# Nqo1 – NAD(P)H dehydrogenase [quinone] 1, Mus musculus [Q64669] (entries 1 to 155 of 311)

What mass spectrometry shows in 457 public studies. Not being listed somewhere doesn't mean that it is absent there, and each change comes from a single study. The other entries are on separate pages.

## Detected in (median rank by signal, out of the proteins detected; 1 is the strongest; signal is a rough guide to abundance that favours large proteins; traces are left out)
- nucleus pulposus: rank 180 of 4300 (1 study)
- tenocytes: rank 230 of 6200 (1 study)
- cortical thymic epithelial cells: rank 180 of 2900 (1 study)
- bEnd.3 cells: rank 310 of 5300 (2 studies, 180 to 440)
- cortical astrocytes: rank 360 of 6500 (1 study)
- stomach: rank 450 of 7700 (3 studies, 360 to 480)
- olfactory bulb: rank 320 of 3600 (3 studies, 240 to 1100)
- C2C12 cells: rank 410 of 6100 (2 studies, 130 to 680)
- muscle-tendon junction: rank 320 of 3400 (1 study)
- liver sinusoidal endothelial cells: rank 540 of 6500 (1 study)
- gastric epithelial cells: rank 460 of 4400 (1 study)
- cecum: rank 500 of 4200 (1 study)
- left ventricle: rank 560 of 4600 (7 studies, 110 to 880)
- Pfa1 embryonic fibroblasts: rank 360 of 1900 (1 study)
- B16-F10 cells: rank 730 of 7400 (1 study)
- calvarial osteoblasts: rank 620 of 4800 (1 study)
- saliva: rank 480 of 2700 (1 study)
- thoracic aorta: rank 820 of 7900 (1 study)
- kidney (Mus musculus with Mouse kidney parvovirus): rank 430 of 2100 (1 study)
- small intestine: rank 690 of 5200 (3 studies, 350 to 1100)
- cardiac endothelial cells: rank 450 of 2100 (1 study)
- NIH-3T3 cells: rank 650 of 4300 (9 studies, middle half 590 to 730)
- pluripotent stem cells: rank 830 of 7000 (1 study)
- MH22a cells: rank 790 of 6300 (1 study)
- kidney tubules: rank 780 of 6100 (2 studies, 720 to 840)
- right ventricle: rank 730 of 4800 (4 studies, 610 to 990)
- cancer-associated fibroblasts: rank 790 of 5500 (1 study)
- mast cells: rank 860 of 6600 (1 study)
- rectus femoris muscle: rank 580 of 2700 (1 study)
- thymus: rank 1000 of 7900 (2 studies, 880 to 1100)
- heart: rank 710 of 3700 (31 studies, middle half 540 to 1000)
- intestinal epithelial cells: rank 1000 of 7300 (1 study)
- kidney: rank 830 of 4600 (26 studies, middle half 570 to 1200)
- soleus muscle: rank 730 of 3500 (8 studies, middle half 500 to 800)
- intestine: rank 980 of 6000 (4 studies, 320 to 2800)
- tendon: rank 770 of 3600 (1 study)
- LLC cells: rank 960 of 5500 (1 study)
- heart infarct border zone: rank 720 of 2900 (1 study)
- peripheral nerve: rank 720 of 2900 (1 study)
- proximal colon: rank 1000 of 5900 (1 study)
- gastrocnemius muscle: rank 750 of 3100 (6 studies, 410 to 1100)
- cardiomyocytes: rank 900 of 3900 (2 studies, 590 to 1200)
- quadriceps muscle: rank 800 of 3100 (3 studies, 490 to 1200)
- heart left ventricle: rank 680 of 2200 (7 studies, 370 to 1200)
- cornea: rank 470 of 1000 (2 studies, 440 to 500)
- CGR8 cells: rank 1200 of 6000 (1 study)
- NSC-34 cells: rank 1200 of 6300 (1 study)
- forebrain: rank 1400 of 7600 (1 study)
- paw skin: rank 1400 of 6900 (2 studies, 1100 to 1600)
- colonic mucus: rank 640 of 1500 (1 study)
- ear dermis: rank 740 of 2000 (1 study)
- distal colon: rank 1300 of 6000 (1 study)
- cultured microglia: rank 1400 of 7000 (1 study)
- skin fibroblasts: rank 1300 of 5400 (1 study)
- brain endothelial cells: rank 1200 of 4900 (4 studies, 1000 to 1700)
- aorta: rank 1100 of 4000 (4 studies, 590 to 1200)
- jejunum: rank 1200 of 4500 (4 studies, 810 to 2400)
- left atrium: rank 1300 of 5300 (2 studies, 560 to 2100)
- muscle: rank 1100 of 3500 (2 studies, 780 to 1400)
- right atrium: rank 1400 of 5500 (2 studies, 730 to 2000)
- embryonic fibroblasts: rank 1500 of 6400 (21 studies, middle half 980 to 2300)
- sciatic nerve: rank 1400 of 5500 (6 studies, 980 to 2300)
- colon epithelial cells: rank 1600 of 6800 (3 studies, 1400 to 2100)
- ileum: rank 1500 of 6100 (1 study)
- large intestine: rank 1600 of 7300 (1 study)
- colon: rank 1200 of 3700 (10 studies, middle half 980 to 1300)
- intestinal organoids: rank 1400 of 5300 (2 studies, 990 to 1900)
- extensor digitorum longus muscle: rank 1100 of 3400 (2 studies, 1100 to 1200)
- cortical projection neurons: rank 760 of 1400 (1 study)
- cortical cultures: rank 1300 of 4200 (1 study)
- colon crypt stem cells: rank 810 of 1600 (1 study)
- tibialis anterior muscle: rank 980 of 2300 (2 studies, 880 to 1100)
- colon absorptive progenitor cells: rank 830 of 1600 (1 study)
- C2C12 myoblasts: rank 850 of 1700 (1 study)
- blood myeloid cells: rank 1600 of 6000 (1 study)
- skeletal muscle: rank 1200 of 3300 (9 studies, middle half 770 to 1400)
- aortic root: rank 1100 of 2400 (1 study)
- MEF cells: rank 1500 of 5100 (1 study)
- kidney cortex: rank 900 of 1700 (2 studies, 590 to 1200)
- spinal cord: rank 1300 of 3500 (3 studies, 1200 to 2300)
- embryonic stem cells: rank 1600 of 4900 (20 studies, middle half 1000 to 2200)
- alveolar type 2 cells: rank 1400 of 3700 (1 study)
- primary myoblasts: rank 1600 of 5000 (2 studies, 1300 to 2000)
- cortical cultures (Mus musculus with Human alphaherpesvirus 1): rank 1500 of 4100 (1 study)
- back skin dermis: rank 1000 of 1900 (1 study)
- pulmonary artery smooth muscle cells: rank 1100 of 2200 (1 study)
- bone marrow-derived dendritic cells: rank 1400 of 3200 (1 study)
- cortico-hippocampal neurons: rank 1500 of 3800 (1 study)
- MIN6 cells: rank 1800 of 5600 (2 studies, 1100 to 2600)
- astrocytes: rank 2000 of 6800 (2 studies, 1700 to 2300)
- glomerulus: rank 1800 of 5100 (2 studies, 1300 to 2300)
- pericytes: rank 1800 of 5000 (1 study)
- bone marrow-derived macrophages (Mus musculus with Mycobacterium avium): rank 1200 of 2100 (1 study)
- intestinal crypts: rank 1600 of 4100 (1 study)
- lung fibroblasts: rank 2200 of 7100 (1 study)
- urine: rank 1100 of 2000 (1 study)
- cortex: rank 2100 of 6700 (1 study)
- diaphragm: rank 2000 of 6100 (1 study)
- 3T3-L1 adipocytes: rank 1400 of 3000 (1 study)
- reprogrammed hepatocytes: rank 1600 of 3800 (1 study)
- lens fiber cells: rank 1300 of 2300 (1 study)
- lung: rank 2100 of 6300 (14 studies, middle half 1700 to 2900)
- triceps brachii muscle: rank 1200 of 2000 (1 study)
- Ba/F3 cells: rank 2100 of 5700 (1 study)
- bone marrow: rank 2400 of 7600 (2 studies, 2200 to 2700)
- cerebellum: rank 2200 of 5700 (8 studies, middle half 1400 to 2700)
- glomerular endothelial cells: rank 1800 of 4000 (1 study)
- dorsal root ganglion: rank 2700 of 8800 (2 studies, 2500 to 2900)
- epididymal white adipose tissue: rank 2200 of 5500 (4 studies, 1000 to 3000)
- small intestine epithelium: rank 1900 of 4200 (2 studies, 1800 to 2000)
- liver: rank 2100 of 5300 (61 studies, middle half 1600 to 2500)
- subcutaneous adipose tissue: rank 2800 of 8700 (1 study)
- reticulocytes: rank 1300 of 2000 (1 study)
- cerebrospinal fluid: rank 1300 of 1900 (3 studies, 980 to 1500)
- pancreatic islets: rank 2500 of 7200 (4 studies, 1300 to 3000)
- kidney abscess (Mus musculus with Staphylococcus aureus): rank 1400 of 2100 (1 study)
- CLU177 cells: rank 2000 of 4100 (1 study)
- neural retina: rank 2400 of 6200 (2 studies, 1100 to 3800)
- circle of Willis: rank 2000 of 4000 (1 study)
- abscess interface (Mus musculus with Staphylococcus aureus): rank 1500 of 2200 (1 study)
- thalamus: rank 3000 of 8800 (1 study)
- ventral tegmental area: rank 1800 of 3200 (1 study)
- brain: rank 2500 of 6000 (25 studies, middle half 2100 to 3200)
- spleen: rank 2700 of 7000 (10 studies, middle half 2400 to 2900)
- gonadal adipose tissue: rank 2600 of 6400 (1 study)
- NCU10K cells: rank 2000 of 3600 (1 study)
- muscle stem cells: rank 2500 of 5800 (2 studies, 2200 to 2800)
- cerebral cortex: rank 2800 of 7000 (4 studies, 1700 to 4100)
- B16 cells: rank 2500 of 5600 (1 study)
- adipose tissue: rank 2700 of 6500 (1 study)
- gastruloids: rank 2400 of 5000 (1 study)
- Pfa1 cells: rank 2200 of 4100 (1 study)
- superior mesenteric artery: rank 1700 of 2400 (1 study)
- visceral adipose tissue: rank 3200 of 8700 (1 study)
- ML-1 cells: rank 2900 of 7000 (1 study)
- fibroblasts: rank 2800 of 6400 (2 studies, 2300 to 3300)
- hippocampus: rank 2800 of 6300 (14 studies, middle half 2500 to 3600)
- microglia: rank 3000 of 7000 (3 studies, 1500 to 3400)
- neural stem cells: rank 2200 of 3700 (2 studies, 1800 to 2600)
- nucleus accumbens: rank 2800 of 5400 (1 study)
- kidney glomerulus: rank 3500 of 8800 (1 study)
- podocytes: rank 2200 of 3500 (1 study)
- glomeruli: rank 3800 of 9700 (1 study)
- gonadal white adipocytes: rank 3300 of 7600 (1 study)
- preosteoclasts: rank 2800 of 5600 (1 study)
- striatum: rank 3100 of 6500 (5 studies, 2800 to 3900)
- subcutaneous white adipose tissue: rank 3100 of 6100 (3 studies, 2600 to 3400)
- hepatocytes: rank 3400 of 7100 (2 studies, 3200 to 3500)
- spinal cord stem cell cultures: rank 3500 of 7700 (1 study)
- immortalized bone marrow-derived macrophages: rank 2900 of 5100 (1 study)
- Hepa 1-6 cells: rank 3200 of 6100 (2 studies, 2100 to 4300)
- LM3 cells: rank 3100 of 5800 (1 study)
- sperm: rank 2700 of 4200 (1 study)
- testis: rank 3500 of 7200 (4 studies, 3200 to 5900)
- colon (Mus musculus with Citrobacter rodentium): rank 2900 of 4700 (1 study)